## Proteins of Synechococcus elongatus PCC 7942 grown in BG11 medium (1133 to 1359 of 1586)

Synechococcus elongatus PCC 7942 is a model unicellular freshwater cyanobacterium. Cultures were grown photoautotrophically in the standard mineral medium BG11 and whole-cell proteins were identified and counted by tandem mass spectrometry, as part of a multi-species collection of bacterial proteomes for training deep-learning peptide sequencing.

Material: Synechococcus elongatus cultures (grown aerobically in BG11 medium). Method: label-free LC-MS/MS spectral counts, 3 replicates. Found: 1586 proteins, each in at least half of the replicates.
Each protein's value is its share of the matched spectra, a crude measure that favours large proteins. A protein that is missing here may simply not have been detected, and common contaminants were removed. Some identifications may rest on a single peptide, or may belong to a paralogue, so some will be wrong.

rank	symbol	description	abundance (%)
1133	Synpcc7942_0251	Exonuclease	0.014
1134	ccmL	Carboxysome shell vertex protein CcmL	0.014
1135	Synpcc7942_1930	DUF1995 domain-containing protein	0.014
1136	Synpcc7942_0570	DNA polymerase III, alpha subunit / Intein	0.014
1137	tatA	Sec-independent protein translocase protein TatA	0.014
1138	Synpcc7942_1596	Probable short-chain dehydrogenase	0.014
1139	Synpcc7942_1040	GIY-YIG nuclease family protein	0.014
1140	Synpcc7942_0627	HAD family hydrolase	0.014
1141	Synpcc7942_1951	Uncharacterized protein	0.014
1142	SEA0015	Coenzyme Q-binding protein COQ10 START domain-containing protein	0.014
1143	Synpcc7942_0856	Response regulator receiver domain protein (CheY-like)	0.014
1144	Synpcc7942_1903	Methyltransferase type 11 domain-containing protein	0.014
1145	Synpcc7942_1460	Ycf34	0.014
1146	Synpcc7942_1336	Conserved hypothetical protein CHP03032 domain-containing protein	0.014
1147	Synpcc7942_0757	Uncharacterized protein	0.014
1148	Synpcc7942_0243	Possible high light inducible polypeptide HliC	0.014
1149	Synpcc7942_0412	DUF3007 family protein	0.014
1150	mscL	Large-conductance mechanosensitive channel	0.014
1151	psbE	Cytochrome b559 subunit alpha	0.014
1152	Synpcc7942_2141	Membrane protease subunit	0.014
1153	Synpcc7942_1516	Phosphoglycerate mutase	0.014
1154	Synpcc7942_1058	Thiamine biosynthesis protein ThiS	0.014
1155	panB	3-methyl-2-oxobutanoate hydroxymethyltransferase	0.014
1156	Synpcc7942_1140	FAD-dependent oxidoreductase	0.014
1157	Synpcc7942_0347	Uncharacterized protein	0.014
1158	Synpcc7942_1915	Chorismate mutase	0.014
1159	Synpcc7942_0809	Glycosyltransferase RgtA/B/C/D-like domain-containing protein	0.014
1160	Synpcc7942_0508	Geranylgeranyl reductase	0.014
1161	fabH	Beta-ketoacyl-[acyl-carrier-protein] synthase III	0.014
1162	Synpcc7942_1527	Nitrogen assimilation regulatory protein	0.014
1163	Synpcc7942_1580	DUF4878 domain-containing protein	0.014
1164	cpcF	Phycobilisome maturation protein	0.014
1165	Synpcc7942_1899	DUF985 domain-containing protein	0.014
1166	Synpcc7942_2294	Glycosyl transferase	0.014
1167	Synpcc7942_1157	DNA helicase	0.014
1168	Synpcc7942_1985	Fructosamine kinase family protein	0.014
1169	Synpcc7942_0154	Plastid lipid-associated protein/fibrillin conserved domain-containing protein	0.014
1170	Synpcc7942_2576	Peptidase M50 domain-containing protein	0.014
1171	Synpcc7942_2199	DNA-directed DNA polymerase	0.014
1172	recR	Recombination protein RecR	0.014
1173	Synpcc7942_1902	Putative glycosyltransferase	0.014
1174	Synpcc7942_0704	Chloramphenicol O-acetyltransferase	0.014
1175	Synpcc7942_1171	Deoxyribodipyrimidine photolyase-related protein	0.014
1176	Synpcc7942_0373	JmjC domain-containing protein	0.014
1177	Synpcc7942_2500	NfeD-like C-terminal domain-containing protein	0.014
1178	trmB	tRNA (guanine-N(7)-)-methyltransferase	0.014
1179	Synpcc7942_0422	Uncharacterized protein	0.014
1180	Synpcc7942_0409	Ribbon-helix-helix protein CopG domain-containing protein	0.014
1181	Synpcc7942_1624	Riboflavin synthase, alpha subunit	0.014
1182	sel0037	Telomere resolvase ResT/TelK catalytic domain-containing protein	0.014
1183	hisB	Imidazoleglycerol-phosphate dehydratase	0.014
1184	Synpcc7942_1634	Adenylate kinase	0.012
1185	Synpcc7942_2134	Cell wall hydrolase/autolysin	0.012
1186	Synpcc7942_0771	GST N-terminal domain-containing protein	0.012
1187	Synpcc7942_1651	N-acetylmannosaminyltransferase	0.012
1188	Synpcc7942_1804	Uncharacterized protein	0.012
1189	Synpcc7942_2170	Putative ferric uptake regulator, FUR family	0.012
1190	queF	NADPH-dependent 7-cyano-7-deazaguanine reductase	0.012
1191	Synpcc7942_1947	SbsA Ig-like domain-containing protein	0.012
1192	sel0033	Putative glutathione peroxidase	0.012
1193	Synpcc7942_0135	Methylase involved in ubiquinone/menaquinone biosynthesis-like	0.012
1194	Synpcc7942_2112	Dethiobiotin synthase	0.012
1195	Synpcc7942_1465	Transcriptional regulator, BadM/Rrf2 family	0.012
1196	Synpcc7942_0917	NIL domain-containing protein	0.012
1197	Synpcc7942_0002	PRC-barrel domain-containing protein	0.012
1198	Synpcc7942_0286	DUF1823 domain-containing protein	0.012
1199	Synpcc7942_2347	Cupin	0.012
1200	Synpcc7942_0492	Riboflavin biosynthesis protein	0.012
1201	Synpcc7942_0185	Gamma-glutamyltransferase. Threonine peptidase. MEROPS family T03	0.012
1202	Synpcc7942_1087	NAD-dependent epimerase/dehydratase domain-containing protein	0.012
1203	Synpcc7942_2081	Probable glycosyl transferase	0.012
1204	petD	Cytochrome b6-f complex subunit 4	0.012
1205	SEB0052	Uncharacterized protein	0.012
1206	Synpcc7942_2301	Uncharacterized protein	0.012
1207	Synpcc7942_0110	Transcriptional regulator, XRE family	0.012
1208	Synpcc7942_1924	Uncharacterized protein	0.012
1209	Synpcc7942_0532	DUF5615 domain-containing protein	0.012
1210	Synpcc7942_0201	Cytochrome c domain-containing protein	0.012
1211	pmaB	PmaB protein	0.012
1212	Synpcc7942_1510	Group3 RNA polymerase sigma factor SigF	0.012
1213	Synpcc7942_2240	N-acetyltransferase domain-containing protein	0.012
1214	Synpcc7942_1309	Methylenetetrahydrofolate reductase	0.012
1215	Synpcc7942_1407	Iron(III) ABC transporter permease protein	0.012
1216	Synpcc7942_1417	SLH domain-containing protein	0.012
1217	Synpcc7942_0111	DnaK protein-like	0.012
1218	menB	1,4-dihydroxy-2-naphthoyl-CoA synthase	0.012
1219	Synpcc7942_1195	Uncharacterized protein	0.012
1220	Synpcc7942_0246	Extracellular solute-binding protein, family 3	0.012
1221	Synpcc7942_0222	NAD-dependent epimerase/dehydratase domain-containing protein	0.012
1222	Synpcc7942_0429	Uncharacterized protein	0.012
1223	Synpcc7942_0868	ABC1 atypical kinase-like domain-containing protein	0.012
1224	Synpcc7942_1035	Putative proteasome-type protease	0.012
1225	Synpcc7942_0180	DUF4435 domain-containing protein	0.012
1226	Synpcc7942_0994	Lipoprotein	0.012
1227	Synpcc7942_0168	Lipoprotein	0.012
1228	Synpcc7942_0855	Protein PatA	0.012
1229	Synpcc7942_1360	Cell envelope-related transcriptional attenuator	0.012
1230	Synpcc7942_1639	ATPase	0.012
1231	Synpcc7942_1676	EcsC family protein	0.012
1232	Synpcc7942_2142	Translation initiation factor 1 (EIF-1/SUI1)	0.012
1233	cbiD	Cobalt-precorrin-5B C(1)-methyltransferase	0.012
1234	queC	7-cyano-7-deazaguanine synthase	0.012
1235	Synpcc7942_0062	Glucose-1-phosphate cytidylyltransferase	0.012
1236	Synpcc7942_0208	TPR repeat	0.012
1237	Synpcc7942_0926	TPR repeat	0.012
1238	Synpcc7942_2124	Acetylpolyamine aminohydolase	0.012
1239	Synpcc7942_1752	Armadillo:PBS lyase HEAT-like repeat	0.012
1240	Synpcc7942_0558	Molecular chaperone DnaJ	0.012
1241	Synpcc7942_0673	A/G-specific DNA-adenine glycosylase	0.012
1242	Synpcc7942_1864	L-threonylcarbamoyladenylate synthase	0.012
1243	glmM	Phosphoglucosamine mutase	0.012
1244	cobA	Uroporphyrinogen-III C-methyltransferase	0.01
1245	Synpcc7942_0092	Uncharacterized protein	0.01
1246	Synpcc7942_2455	DUF3038 domain-containing protein	0.01
1247	Synpcc7942_0291	DUF2555 domain-containing protein	0.01
1248	Synpcc7942_2267	Uncharacterized protein	0.01
1249	Synpcc7942_1928	Uncharacterized protein	0.01
1250	Synpcc7942_2427	Sulfurtransferase	0.01
1251	Synpcc7942_1887	Probable mannosyltransferase	0.01
1252	Synpcc7942_0636	Protein translocase subunit secE/sec61 gamma	0.01
1253	Synpcc7942_2519	Diguanylate cyclase/phosphodiesterase	0.01
1254	Synpcc7942_1208	Antitoxin	0.01
1255	Synpcc7942_1450	ATPase	0.01
1256	Synpcc7942_2202	HNH nuclease	0.01
1257	hisH	Imidazole glycerol phosphate synthase subunit HisH	0.01
1258	Synpcc7942_2028	Probable glycosyltransferase	0.01
1259	Synpcc7942_0513	ATPase	0.01
1260	Synpcc7942_0610	MscS Mechanosensitive ion channel	0.01
1261	Synpcc7942_0131	Cyclic nucleotide-binding domain (CNMP-BD) protein	0.01
1262	Synpcc7942_0693	HAD family hydrolase	0.01
1263	Synpcc7942_0735	DUF2190 family protein	0.01
1264	SEF0032	Uncharacterized protein SEF0032	0.01
1265	Synpcc7942_2609	DUF1400 domain-containing protein	0.01
1266	Synpcc7942_1960	TIGR02652 family protein	0.01
1267	SEA0041	Uncharacterized protein	0.01
1268	mutS2	Endonuclease MutS2	0.01
1269	Synpcc7942_0404	Peptide chain release factor 2	0.01
1270	psbH	Photosystem II reaction center protein H	0.01
1271	Synpcc7942_0117	Thiol methyltransferase 1-like	0.01
1272	ccmN	Carboxysome assembly protein CcmN	0.01
1273	Synpcc7942_0638	Glyoxalase I	0.01
1274	Synpcc7942_0235	Cyclic nucleotide-binding domain (CNMP-BD) protein	0.01
1275	Synpcc7942_0265	DUF3143 domain-containing protein	0.01
1276	Synpcc7942_0421	MAPEG family protein	0.01
1277	Synpcc7942_0898	Ferredoxin like protein	0.01
1278	kdpC	Potassium-transporting ATPase KdpC subunit	0.01
1279	Synpcc7942_1401	VOC domain-containing protein	0.01
1280	Synpcc7942_1395	Lipoprotein	0.01
1281	Synpcc7942_1961	Ferripyochelin binding protein	0.01
1282	Synpcc7942_1335	Probable branched-chain amino acid aminotransferase	0.01
1283	Synpcc7942_1820	Integral membrane protein, interacts with FtsH	0.01
1284	Synpcc7942_1266	Non-canonical purine NTP pyrophosphatase	0.01
1285	prmA	Ribosomal protein L11 methyltransferase	0.01
1286	minC	Probable septum site-determining protein MinC	0.01
1287	Synpcc7942_1244	ATPase	0.01
1288	Synpcc7942_1485	Glutaredoxin 2	0.01
1289	Synpcc7942_1467	Heat shock protein DnaJ-like	0.01
1290	Synpcc7942_2383	Nucleotide binding protein, PINc	0.01
1291	Synpcc7942_2129	Iron-sulfur cluster binding protein	0.01
1292	Synpcc7942_1565	Co-chaperone DjlA N-terminal domain-containing protein	0.01
1293	Synpcc7942_0276	Glycolate oxidase subunit GlcD	0.01
1294	SEC0026	Creatininase	0.01
1295	Synpcc7942_1958	HTH cro/C1-type domain-containing protein	0.01
1296	cysH	Phosphoadenosine 5'-phosphosulfate reductase	0.01
1297	devC	DevC	0.01
1298	Synpcc7942_1769	Uncharacterized protein	0.01
1299	Synpcc7942_1503	RNA-binding S4	0.01
1300	Synpcc7942_0099	NTP pyrophosphohydrolase MazG-like domain-containing protein	0.01
1301	Synpcc7942_1888	Methyltransferase domain-containing protein	0.01
1302	Synpcc7942_0386	Putative gluconeogenesis factor	0.01
1303	mnmA	tRNA-specific 2-thiouridylase MnmA	0.01
1304	Synpcc7942_1521	Sec-independent protein translocase TatD	0.01
1305	Synpcc7942_0981	Helicase HerA central domain-containing protein	0.01
1306	sfsA	Sugar fermentation stimulation protein homolog	0.01
1307	Synpcc7942_0053	Glycosyltransferase 2-like domain-containing protein	0.01
1308	Synpcc7942_0258	VOC domain-containing protein	0.01
1309	Synpcc7942_1852	Precorrin-8X methylmutase	0.01
1310	rpsT	Small ribosomal subunit protein bS20	0.01
1311	SEC0007	Glycogen debranching enzyme	0.01
1312	Synpcc7942_0617	Uncharacterized protein	0.01
1313	Synpcc7942_2050	FHA domain containing protein	0.01
1314	Synpcc7942_2239	Diheme cytochrome c	0.01
1315	Synpcc7942_1815	Response regulator receiver domain protein (CheY-like)	0.01
1316	Synpcc7942_1901	Putative glycosyltransferase	0.01
1317	Synpcc7942_1202	Glycosyltransferase RgtA/B/C/D-like domain-containing protein	0.01
1318	Synpcc7942_2610	Uroporphyrinogen-III C-methyltransferase	0.01
1319	Synpcc7942_2193	Metal dependent phosphohydrolase	0.0087
1320	Synpcc7942_0264	Isoprenyl transferase	0.0087
1321	Synpcc7942_0448	Zinc metalloprotease	0.0087
1322	Synpcc7942_0664	Cyclic nucleotide-binding	0.0087
1323	gloB	Hydroxyacylglutathione hydrolase	0.0087
1324	Synpcc7942_1709	Small GTP-binding protein domain	0.0087
1325	Synpcc7942_0068	ATPase	0.0087
1326	rsmI	Ribosomal RNA small subunit methyltransferase I	0.0087
1327	Synpcc7942_0218	Light-independent protochlorophyllide reductase subunit B-like C-terminal domain-containing protein	0.0087
1328	purN	Phosphoribosylglycinamide formyltransferase	0.0087
1329	Synpcc7942_0815	ATPase	0.0087
1330	Synpcc7942_2238	Glucose transport protein	0.0087
1331	Synpcc7942_0414	Homocysteine biosynthesis enzyme sulfur-incorporation domain-containing protein	0.0087
1332	Synpcc7942_1755	Sodium:proline symporter	0.0087
1333	Synpcc7942_0541	Toxin-antitoxin system HicB family antitoxin	0.0087
1334	Synpcc7942_0982	Coenzyme Q-binding protein COQ10 START domain-containing protein	0.0087
1335	Synpcc7942_1111	Serine/threonine protein kinase	0.0087
1336	Synpcc7942_2140	Cytidine deaminase	0.0087
1337	Synpcc7942_2135	Phosphate ABC transporter permease	0.0087
1338	Synpcc7942_2527	Esterase-like	0.0087
1339	Synpcc7942_2026	Probable glycosyltransferase	0.0087
1340	secF	Protein-export membrane protein SecF	0.0087
1341	Synpcc7942_0186	Possible DNA polymerase	0.0087
1342	sepT2	Ribonuclease VapC	0.0087
1343	Synpcc7942_0825	NlpC/P60 domain-containing protein	0.0087
1344	Synpcc7942_0072	DUF1997 domain-containing protein	0.0087
1345	ispF	2-C-methyl-D-erythritol 2,4-cyclodiphosphate synthase	0.0087
1346	Synpcc7942_1517	Histidine kinase	0.0087
1347	Synpcc7942_0824	Phosphatidylglycerol lysyltransferase C-terminal domain-containing protein	0.0087
1348	Synpcc7942_0870	YcfA-like	0.0087
1349	Synpcc7942_0807	DUF4351 domain-containing protein	0.0087
1350	Synpcc7942_1822	Uncharacterized protein	0.0087
1351	Synpcc7942_0452	DUF3155 domain-containing protein	0.0087
1352	pex	Pex	0.0087
1353	rnz	Ribonuclease Z	0.0087
1354	hliA	High light-inducible protein HliA	0.0087
1355	Synpcc7942_0187	HlyC/CorC family transporter	0.0087
1356	Synpcc7942_0007	Gas vesicle protein	0.0087
1357	Synpcc7942_1579	Dual specificity protein phosphatase	0.0087
1358	Synpcc7942_1494	DUF3153 domain-containing protein	0.0087
1359	miaB	tRNA-2-methylthio-N(6)-dimethylallyladenosine synthase	0.0087